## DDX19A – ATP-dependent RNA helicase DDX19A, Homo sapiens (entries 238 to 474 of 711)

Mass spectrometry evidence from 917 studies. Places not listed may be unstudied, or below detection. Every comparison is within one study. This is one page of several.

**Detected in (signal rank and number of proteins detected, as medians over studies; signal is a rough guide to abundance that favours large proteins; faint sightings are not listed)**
  cultured adipocytes: rank 1300 of 6000 (1 study)
  HaCaT cells: rank 1200 of 4900 (6 studies, 740 to 3000)
  WM-266-4 cells: rank 830 of 2500 (1 study)
  LNCaP-abl cells: rank 730 of 1900 (1 study)
  Caki-1 cells: rank 790 of 2200 (1 study)
  glioblastoma cells: rank 1400 of 7200 (3 studies, 1100 to 2000)
  CD4+ T cells: rank 1200 of 5200 (4 studies, 1100 to 3100)
  BEAS-2B cells: rank 1200 of 5200 (2 studies, 870 to 1600)
  Tig120 fibroblasts: rank 1000 of 3500 (1 study)
  brainstem organoids: rank 940 of 3000 (1 study)
  U-87 MG cells: rank 1500 of 7900 (2 studies, 970 to 2100)
  hepatocyte spheroids: rank 1000 of 3700 (1 study)
  Hs 578T cells: rank 1300 of 5600 (2 studies, 930 to 1700)
  pluripotent stem cell-derived neurons: rank 1100 of 4100 (1 study)
  SK-MEL-239 cells: rank 1200 of 4700 (1 study)
  N/TERT keratinocytes: rank 1200 of 4700 (1 study)
  UPMD2 cells: rank 980 of 3200 (1 study)
  HFF-1 cells: rank 1400 of 6000 (2 studies, 1200 to 1500)
  Huh1 cells: rank 1300 of 5900 (2 studies, 1300 to 1400)
  RD cells (Homo sapiens with Enterovirus A71): rank 890 of 2600 (1 study)
  brainstem: rank 1100 of 4000 (1 study)
  A673 cells: rank 1300 of 5900 (2 studies, 710 to 2000)
  dermal microvascular endothelial cells: rank 1400 of 6700 (2 studies, 900 to 2000)
  induced hepatocytes: rank 1300 of 5900 (1 study)
  SUM159PT cells: rank 1300 of 5600 (5 studies, 600 to 3200)
  valve interstitial cells: rank 1500 of 7600 (1 study)
  CD8+ CAR-T cells: rank 1400 of 6400 (1 study)
  Burkitt lymphoma tumor: rank 1200 of 4900 (1 study)
  HPAC cells: rank 1200 of 4300 (2 studies, 860 to 1500)
  NCI-H838 cells: rank 1000 of 3100 (1 study)
  bronchial epithelial cells (Homo sapiens with Severe acute respiratory syndrome-related coronavirus): rank 1300 of 5400 (1 study)
  intrahepatic cholangiocarcinoma cell lines: rank 920 of 2700 (1 study)
  Mono-Mac-6 cells: rank 1400 of 6000 (1 study)
  ventricular zone: rank 900 of 2600 (1 study)
  BT-549 cells: rank 1400 of 5900 (4 studies, 1100 to 3500)
  skin fibroblasts: rank 1300 of 5100 (4 studies, 900 to 3500)
  OPM-2 cells: rank 1600 of 8100 (1 study)
  synovial fibroblasts: rank 1400 of 6000 (1 study)
  Caco-2 cells: rank 1300 of 5200 (5 studies, 240 to 4600)
  bone marrow stromal cells: rank 960 of 2800 (2 studies, 880 to 1000)
  LNCaP cells: rank 1400 of 6000 (5 studies, 740 to 1700)
  T cells: rank 1200 of 4400 (3 studies, 920 to 1900)
  hCMEC/D3 cells: rank 1400 of 5500 (2 studies, 920 to 1800)
  AC16 cells: rank 1500 of 6500 (2 studies, 1000 to 1900)
  skin: rank 1100 of 3400 (3 studies, 820 to 1200)
  NCI-H929 cells: rank 1700 of 8500 (1 study)
  AML cells: rank 1300 of 5200 (2 studies, 1000 to 1600)
  THP-1 macrophages: rank 1300 of 5200 (8 studies, middle half 1100 to 2000)
  bronchial epithelial cells (Homo sapiens with Severe acute respiratory syndrome coronavirus 2): rank 1300 of 5400 (1 study)
  urinary bladder: rank 1200 of 4600 (1 study)
  ChiPS4 cells: rank 1100 of 3900 (1 study)
  HK-2 cells: rank 1300 of 4600 (2 studies, 840 to 1700)
  LGG275 astrocytoma cells: rank 1300 of 5300 (1 study)
  adrenal gland: rank 1500 of 6300 (3 studies, 1400 to 2000)
  PeTa cells: rank 1100 of 3700 (1 study)
  Panc-1 cells: rank 1500 of 6200 (6 studies, 740 to 1900)
  BT-474 cells: rank 1400 of 5800 (4 studies, 720 to 3600)
  glioma stem cells: rank 1600 of 7000 (3 studies, 1300 to 2100)
  myospheres: rank 930 of 2500 (1 study)
  meibomian gland carcinoma cells: rank 1100 of 3800 (1 study)
  coronary artery endothelial cells: rank 1200 of 3900 (2 studies, 970 to 1400)
  trophectoderm stem cells: rank 1000 of 3000 (1 study)
  left atrium: rank 1400 of 5300 (1 study)
  granulosa cells: rank 1200 of 4200 (2 studies)
  bone marrow mesenchymal stromal cells: rank 1400 of 5800 (1 study)
  MO3.13 cells: rank 930 of 2400 (2 studies, 750 to 1100)
  NCI-H1650 cells: rank 1100 of 3300 (1 study)
  DLD-1 cells: rank 1200 of 4200 (8 studies, middle half 1100 to 1400)
  HMEC-1 cells: rank 1100 of 3300 (1 study)
  Huh7 cells: rank 1600 of 6900 (13 studies, middle half 990 to 3200)
  soleus muscle: rank 1500 of 5800 (1 study)
  T47D cells: rank 1200 of 4300 (8 studies, middle half 1100 to 1400)
  293T cells: rank 1400 of 5400 (2 studies, 840 to 2000)
  white matter: rank 1400 of 5200 (2 studies, 1300 to 1500)
  Huh7 cells (Homo sapiens with Zika virus): rank 820 of 1800 (1 study)
  HGEK-16 gingival keratinocytes (Homo sapiens with Aggregatibacter aphrophilus with Aggregatibacter actinomycetemcomitans): rank 1100 of 3300 (1 study)
  primary hepatocytes: rank 1400 of 5400 (2 studies, 1400 to 1500)
  NCM460 cells: rank 720 of 1300 (1 study)
  HCC1937 cells: rank 1200 of 4100 (1 study)
  LX-2 cells: rank 1700 of 7300 (2 studies, 1500 to 1800)
  Calu-3 cells (Homo sapiens with Severe acute respiratory syndrome coronavirus 2): rank 1700 of 7400 (4 studies, 460 to 4000)
  MDA-MB-231 cells: rank 1300 of 4700 (26 studies, middle half 1000 to 2100)
  DU145 cells: rank 1600 of 6200 (2 studies, 1100 to 2000)
  articular chondrocytes: rank 1700 of 7200 (1 study)
  COR-L24 cells: rank 1800 of 8500 (1 study)
  bronchial epithelial cells: rank 1200 of 3600 (2 studies, 1100 to 1300)
  pancreatic duct-like organoids: rank 1400 of 5000 (2 studies, 590 to 2200)
  ovarian tumor: rank 1700 of 7300 (3 studies, 1300 to 2700)
  esophagus: rank 1500 of 5800 (3 studies, 1400 to 1800)
  LPS141 cells: rank 1600 of 6600 (1 study)
  thoracic aorta: rank 1700 of 6800 (1 study)
  Huh7 xenograft tumor (Homo sapiens with Mus musculus): rank 1300 of 4400 (1 study)
  colon submucosa/wall: rank 1100 of 3000 (1 study)
  AGS cells: rank 1500 of 5300 (3 studies)
  U1 cells (Homo sapiens with Human immunodeficiency virus 1): rank 1600 of 6400 (1 study)
  melanoma: rank 1700 of 7300 (3 studies, 1300 to 2400)
  MCF10A cells: rank 1500 of 5600 (9 studies, middle half 1100 to 1700)
  type 1 skeletal muscle fibers: rank 890 of 1900 (1 study)
  colorectal tumor: rank 1500 of 5100 (4 studies, 1400 to 1900)
  adipose-derived stem cells: rank 1100 of 3100 (1 study)
  C3A cells: rank 1200 of 3400 (1 study)
  MM6 cells: rank 1600 of 5900 (1 study)
  olfactory bulb: rank 1100 of 3000 (2 studies, 770 to 1500)
  blood platelets: rank 1000 of 2600 (2 studies, 950 to 1100)
  enteroids: rank 1600 of 6300 (1 study)
  blastocyst: rank 1600 of 5800 (1 study)
  ARPE-19 cells: rank 1700 of 6600 (2 studies, 1300 to 2000)
  umbilical cord blood: rank 970 of 2200 (1 study)
  fibroblastic foci: rank 1100 of 2700 (1 study)
  trophoblast stem cells: rank 1400 of 4400 (1 study)
  iPSC-derived cortical neurons: rank 1500 of 5500 (2 studies, 1000 to 2000)
  iPSC-derived neurons: rank 1700 of 6800 (4 studies, 720 to 3000)
  colon organoids: rank 1800 of 7500 (1 study)
  mesenchymal stem cells: rank 1700 of 6900 (2 studies, 960 to 2500)
  coronary artery smooth muscle cells: rank 1300 of 3600 (2 studies, 1200 to 1300)
  Huh7 cells (Homo sapiens with Poliovirus): rank 890 of 1800 (1 study)
  A431 cells: rank 1400 of 4400 (1 study)
  CD34+ bone marrow cells: rank 1300 of 4100 (1 study)
  patient-derived tumoroids: rank 1700 of 6600 (1 study)
  lung tumor: rank 1600 of 5900 (2 studies, 1400 to 1800)
  SU.86.86 cells: rank 1900 of 7900 (1 study)
  Huh7 cells (Homo sapiens with Severe acute respiratory syndrome coronavirus 2): rank 1600 of 5900 (2 studies, 890 to 2400)
  Capan-2 cells: rank 1300 of 3700 (2 studies, 1200 to 1300)
  cancer cell lines: rank 1800 of 6900 (2 studies, 660 to 2900)
  CHP-212 cells: rank 930 of 1900 (1 study)
  BeWo b30 cells: rank 1400 of 4000 (1 study)
  JSQ-3 cells: rank 1200 of 3300 (1 study)
  acute myeloid leukemia cells: rank 1400 of 4300 (1 study)
  3D bone model: rank 1200 of 3300 (1 study)
  HGEK-16 gingival keratinocytes (Homo sapiens with Aggregatibacter aphrophilus): rank 1200 of 3300 (1 study)
  HEK293 Flp-In cells: rank 2000 of 8400 (1 study)
  head and neck squamous cell carcinoma tumor: rank 2100 of 9200 (1 study)
  TIG-3 cells: rank 1800 of 6700 (1 study)
  right atrium: rank 1600 of 5200 (2 studies, 1500 to 1600)
  skeletal muscle fibers: rank 1200 of 2800 (2 studies, 1100 to 1200)
  HCCLM3 cells: rank 1700 of 5800 (1 study)
  HD-MB03 cells: rank 1400 of 4300 (2 studies, 1300 to 1600)
  keratinocytes: rank 1400 of 4100 (4 studies, 890 to 1900)
  hepatic stellate cells: rank 1800 of 6400 (1 study)
  oral squamous cell carcinoma: rank 1500 of 4600 (1 study)
  CD8+ T cells: rank 1200 of 2800 (2 studies, 1000 to 1300)
  type 2 skeletal muscle fibers: rank 960 of 1900 (1 study)
  BT12 cells: rank 1100 of 2400 (1 study)
  OE33 cells: rank 1600 of 5500 (1 study)
  fibroblasts: rank 1700 of 6000 (4 studies, 1300 to 4600)
  exocrine pancreas: rank 1800 of 6700 (1 study)
  293T cells (Homo sapiens with Severe acute respiratory syndrome coronavirus 2): rank 2000 of 7600 (1 study)
  cortical plate: rank 1100 of 2600 (1 study)
  PL45 cells: rank 1100 of 2500 (1 study)
  SCC61 cells: rank 1300 of 3300 (1 study)
  pancreatic stellate cells: rank 1500 of 4200 (1 study)
  liver microtissues: rank 820 of 1300 (1 study)
  ME-1 cells: rank 1700 of 5800 (1 study)
  metastatic pancreatic ductal adenocarcinoma tumor: rank 1900 of 7000 (1 study)
  podocytes: rank 1200 of 2700 (2 studies, 1100 to 1300)
  OV81.2 cells: rank 1900 of 7200 (1 study)
  HGEK-16 gingival keratinocytes: rank 1300 of 3100 (1 study)
  intestinal epithelial cell monolayers: rank 1700 of 5500 (1 study)
  HGEK-16 gingival keratinocytes (Homo sapiens with Aggregatibacter actinomycetemcomitans): rank 1300 of 3300 (1 study)
  breast tumor: rank 1600 of 4700 (4 studies, 1100 to 3100)
  PC-3 cells: rank 1800 of 5800 (6 studies, 930 to 3300)
  kidney tubules: rank 1600 of 5000 (1 study)
  aortic smooth muscle cells: rank 1700 of 5300 (1 study)
  dermal fibroblasts: rank 1700 of 5000 (7 studies, 810 to 2300)
  KM12 cells: rank 1700 of 5500 (2 studies, 810 to 2700)
  pancreas: rank 1900 of 6200 (3 studies, 1800 to 2000)
  HPDE cells: rank 1200 of 2500 (1 study)
  22Rv1 cells: rank 1700 of 5000 (4 studies, 640 to 2700)
  Hs 766T cells: rank 1200 of 2700 (1 study)
  AML blasts: rank 1700 of 5000 (1 study)
  NBL-S cells: rank 1500 of 3900 (1 study)
  skeletal muscle: rank 1300 of 3200 (7 studies, 310 to 2000)
  thyroid gland: rank 1500 of 4100 (2 studies, 1300 to 1700)
  ABC-1 cells: rank 1400 of 3300 (1 study)
  cancer-associated fibroblasts: rank 1900 of 6700 (2 studies, 1000 to 2900)
  HPAF-II cells: rank 1500 of 3800 (2 studies, 1300 to 1600)
  Flp-In 293 cells: rank 2100 of 7700 (1 study)
  dentate gyrus: rank 1700 of 4900 (1 study)
  HT-1080 cells: rank 1900 of 6500 (2 studies, 940 to 2900)
  iPSC-derived midbrain dopaminergic neurons: rank 2000 of 6800 (2 studies, 1200 to 2700)
  colon: rank 1600 of 4400 (3 studies, 1200 to 3100)
  Huh7 cells (Homo sapiens with MERS coronavirus): rank 2000 of 6900 (1 study)
  giant cell tumor of bone cells: rank 2000 of 7000 (1 study)
  liver: rank 1700 of 4800 (14 studies, middle half 1400 to 2200)
  cardiac microtissue: rank 1400 of 3300 (1 study)
  hippocampal graft (Homo sapiens with Mus musculus): rank 2100 of 7600 (1 study)
  transplanted colon organoids: rank 1700 of 4700 (1 study)
  bone marrow mesenchymal progenitor cells: rank 1400 of 3500 (1 study)
  NLF cells: rank 1400 of 3600 (1 study)
  germinal vesicle oocytes: rank 1900 of 6000 (1 study)
  hepatocytes: rank 1700 of 4600 (2 studies, 1400 to 1900)
  kidney cortex: rank 1900 of 6200 (1 study)
  retina: rank 1100 of 2100 (1 study)
  MKL-1 cells (Homo sapiens with Merkel cell polyomavirus): rank 1500 of 3900 (1 study)
  hippocampus: rank 1600 of 4100 (2 studies, 1100 to 2100)
  peripheral blood leukemia cells: rank 1900 of 5600 (2 studies, 1600 to 2100)
  MDA-MB-468 cells: rank 2000 of 6200 (4 studies, 610 to 4400)
  2-cell embryo: rank 1900 of 6100 (1 study)
  H1944 cells: rank 1300 of 2700 (1 study)
  1321N1 cells: rank 2600 of 11000 (1 study)
  bone marrow mesenchymal stem cells: rank 1700 of 4400 (2 studies, 830 to 2500)
  colon goblet cells: rank 2100 of 6800 (1 study)
  rectal cancer: rank 1600 of 4000 (1 study)
  H441 cells: rank 1900 of 5500 (2 studies, 1700 to 2000)
  colorectal adenoma: rank 2000 of 6300 (2 studies, 1800 to 2200)
  SUIT-2 cells: rank 1300 of 2500 (1 study)
  lymph node: rank 1200 of 2000 (1 study)
  D283 Med cells: rank 2500 of 9600 (1 study)
  Huh7 cells (Homo sapiens with Dengue virus): rank 1100 of 1800 (1 study)
  femoral artery: rank 1600 of 3600 (1 study)
  prostate cancer organoids: rank 2200 of 7100 (1 study)
  T24 cells: rank 2300 of 7700 (2 studies, 1400 to 3200)
  iPSC-derived neuronal cells: rank 2300 of 7600 (1 study)
  patient-derived glioblastoma cells: rank 1700 of 4100 (1 study)
  kidney: rank 1900 of 5200 (2 studies, 1800 to 2000)
  adipocytes: rank 1600 of 3700 (2 studies, 680 to 2500)
  pancreatic islets: rank 2200 of 6900 (1 study)
  glioblastoma stem cells: rank 1500 of 3400 (1 study)
  SNU-387 cells: rank 2100 of 6300 (2 studies, 1700 to 2500)
  pancreatic tumor: rank 2400 of 8200 (2 studies, 1000 to 3800)
  786-O cells: rank 1100 of 1600 (1 study)
  iPSC-derived cardiomyocytes: rank 1800 of 4600 (4 studies, 1100 to 2000)
  HCT-15 cells: rank 2100 of 5900 (2 studies, 1100 to 3000)
  organotypic epidermis: rank 2200 of 6700 (1 study)
  iPSC-derived macrophages: rank 2000 of 5300 (3 studies, 1200 to 3100)
  tumor-associated macrophages: rank 1800 of 4700 (2 studies, 1500 to 2200)
  left ventricle: rank 1800 of 4700 (4 studies, 1300 to 2600)
  diffuse intrinsic pontine glioma cells: rank 1400 of 2600 (1 study)
  high-grade glioma: rank 1800 of 4600 (1 study)
  H292 cells: rank 1100 of 1700 (1 study)
  brain: rank 2000 of 5500 (2 studies, 1500 to 2600)
  NCI-H292 cells: rank 1200 of 2000 (1 study)
  osteosarcoma cells: rank 2300 of 7100 (1 study)
  H1975 cells: rank 1500 of 3000 (1 study)
  BJ fibroblasts: rank 1400 of 2500 (1 study)
  heart: rank 1800 of 4200 (3 studies, 1400 to 2300)
  HFE145 cells: rank 1400 of 2400 (1 study)